Catenin beta-1 (Ctnnb1), Rattus norvegicus

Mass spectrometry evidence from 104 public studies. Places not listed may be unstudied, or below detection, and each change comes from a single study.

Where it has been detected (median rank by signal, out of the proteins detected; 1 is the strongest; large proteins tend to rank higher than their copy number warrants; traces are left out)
- Sertoli cells; rank 280 of 4400 (1 study)
- lateral septum; rank 340 of 3800 (1 study)
- medial amygdala; rank 390 of 4500 (1 study)
- INS-1 832/13 cells; rank 340 of 3200 (1 study)
- cardiomyocyte-neuron co-culture; rank 320 of 2500 (1 study)
- R28 cells; rank 420 of 4200 (1 study)
- primitive heart tube; rank 550 of 7100 (1 study)
- colon; rank 300 of 1800 (1 study)
- medial prefrontal cortex; rank 480 of 4500 (1 study)
- hippocampus; rank 470 of 4200 (10 studies, middle half 390 to 610)
- neocortex; rank 430 of 3300 (1 study)
- heart primordium; rank 660 of 7200 (1 study)
- heart left ventricle; rank 480 of 3300 (4 studies, 400 to 1000)
- heart ventricle; rank 380 of 2100 (1 study)
- astrocytes; rank 550 of 3700 (1 study)
- atrial cardiomyocytes; rank 640 of 4400 (1 study)
- cortical neurons; rank 560 of 3300 (2 studies, 440 to 680)
- left atrium; rank 750 of 5600 (1 study)
- oligodendrocyte precursor cells; rank 590 of 3400 (1 study)
- lung; rank 750 of 5100 (3 studies, 670 to 800)
- neurointermediate lobe of pituitary; rank 940 of 7400 (2 studies, 360 to 1500)
- prostate; rank 680 of 3900 (1 study)
- right atrium; rank 830 of 5700 (1 study)
- INS-1 cells; rank 800 of 5000 (1 study)
- glomerulus; rank 910 of 6200 (1 study)
- submandibular gland; rank 800 of 4700 (1 study)
- nucleus accumbens; rank 910 of 5900 (2 studies, 590 to 1200)
- primary hepatocytes; rank 560 of 2200 (1 study)
- INS-1E cells; rank 1200 of 10000 (1 study)
- cardiomyocytes; rank 730 of 3500 (4 studies, 450 to 1300)
- visual cortex; rank 540 of 1900 (1 study)
- right ventricle; rank 700 of 3200 (2 studies, 520 to 880)
- heart; rank 590 of 2100 (13 studies, middle half 500 to 810)
- brain; rank 730 of 3200 (9 studies, middle half 570 to 960)
- left ventricle; rank 960 of 5400 (1 study)
- cerebral cortex; rank 830 of 3900 (1 study)
- spinal dorsal horn; rank 560 of 1700 (1 study)
- cardiac fibroblasts; rank 800 of 2800 (1 study)
- liver microtissues; rank 450 of 880 (1 study)
- kidney tubules; rank 1200 of 5900 (1 study)
- frontal cortex; rank 1200 of 5800 (2 studies, 780 to 1700)
- liver; rank 980 of 3300 (13 studies, middle half 920 to 1100)
- kidney; rank 1100 of 4000 (6 studies, 750 to 1600)
- cerebellum molecular layer; rank 1200 of 5100 (1 study)
- bone marrow mesenchymal stromal cells; rank 1500 of 7300 (1 study)
- trigeminal ganglion; rank 1300 of 4800 (1 study)
- cerebellar white matter; rank 1300 of 4900 (1 study)
- C6 cells; rank 700 of 1300 (1 study)
- cochlea; rank 870 of 2000 (1 study)
- ovary; rank 970 of 2400 (1 study)
- spinal cord; rank 1600 of 5500 (4 studies, 800 to 1700)
- spleen; rank 1100 of 2600 (1 study)
- PC12 cells; rank 1400 of 3900 (1 study)
- cultured neuronal cells; rank 1800 of 6300 (1 study)
- RCS cells; rank 1300 of 3400 (1 study)
- thymus; rank 1800 of 3800 (1 study)
- testis; rank 2900 of 5600 (1 study)
- skeletal muscle; rank 2300 of 3400 (1 study)
- spermatids; rank 2800 of 4200 (1 study)
- spermatocytes; rank 2900 of 4300 (1 study)

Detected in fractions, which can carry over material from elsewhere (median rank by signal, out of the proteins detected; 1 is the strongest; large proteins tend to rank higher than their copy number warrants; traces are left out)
- INS-1E cells, nucleus; rank 320 of 9300 (1 study)
- prefrontal cortex, synaptosomes; rank 180 of 1800 (1 study)
- hippocampus, synaptoneurosomes; rank 290 of 3800 (1 study)
- cardiomyocytes, membranes and myofilaments; rank 180 of 1500 (1 study)
- L6 myoblasts, membranes; rank 410 of 6200 (1 study)
- hippocampus, synaptosomes; rank 290 of 2100 (1 study)
- frontal cortex, synaptosomes; rank 580 of 6700 (1 study)
- striatum, membranes; rank 490 of 2400 (1 study)
- cultured neuronal cells, culture medium; rank 710 of 2900 (1 study)
- INS-1E cells, membranes; rank 1400 of 9300 (1 study)
- brain, synaptic vesicles; rank 950 of 3200 (1 study)

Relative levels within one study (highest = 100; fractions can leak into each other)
- brain 100, lung 81, kidney 49, heart 47, down to skeletal muscle 3
- lung 100, kidney 73, skeletal muscle 18, testis 17
- microvascular fragment spheroids 100, angiotumoroids 43, tumor cell spheroids 30
- fractions of INS-1E cells: nucleus 100, whole 13, membranes 10, cytoplasm 1

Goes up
- rat alveolar macrophage NR8383 cells | iE-DAP with CDX vs iE-DAP alone | 2x (n=4)

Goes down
- angiotumoroids of primary rat breast tumor cells co-cultured with adipose-derived microvascular fragments in low-attachment culture vs spheroids of rat adipose-derived microvascular fragments grown in low-attachment culture | angiotumoroid (tumor cells plus microvascular fragments) vs microvascular fragment spheroid | 2.3x (n=4)
- membrane-enriched fraction of rat L6 myoblast cell line differentiated into myotubes | 1 day of differentiation vs undifferentiated myoblasts | 1.5x (n=3)
- membrane-enriched fraction of rat L6 myoblast cell line differentiated into myotubes | 3 days of differentiation vs undifferentiated myoblasts | 1.5x (n=3)
- membrane-enriched fraction of rat L6 myoblast cell line differentiated into myotubes | 7-day myotubes vs undifferentiated myoblasts | 2.2x (n=3)

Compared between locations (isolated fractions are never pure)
- Rattus norvegicus brain | synaptic vesicle fraction vs synaptosome fraction | 7x lower (n=3)
- Rattus norvegicus | brain vs liver | 1.5x higher (n=3)
- Rattus norvegicus INS-1E cells | cytoplasm vs total lysate | 17x lower (n=3)
- Rattus norvegicus INS-1E cells | nucleus vs total lysate | 7.2x higher (n=3)
- Rattus norvegicus | liver vs brain | 2.4x lower (n=8, technical repeats)
- Rattus norvegicus | skeletal muscle vs heart | 9.5x lower (n=8, technical repeats)
- Rattus norvegicus | leg muscle vs kidney | 3.7x lower (n=4)
- Rattus norvegicus | testis vs liver, both fresh frozen | 3.3x lower (n=4)
- Rattus norvegicus | testis vs kidney | 4.1x lower (n=4)